ATP6AP1, ATPase H+ transporting accessory protein 1 in Macaca fascicularis

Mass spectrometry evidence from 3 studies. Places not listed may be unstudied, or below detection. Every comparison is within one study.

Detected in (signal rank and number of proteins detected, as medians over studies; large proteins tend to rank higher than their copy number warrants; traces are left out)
* cerebral cortex: #950 of 5300 (1 study)
* spinal cord: #1800 of 5200 (1 study)
* liver: #2700 of 4300 (1 study)

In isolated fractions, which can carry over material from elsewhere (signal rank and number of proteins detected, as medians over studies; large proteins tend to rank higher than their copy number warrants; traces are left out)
* cerebral cortex, synaptosomes: #360 of 7900 (1 study)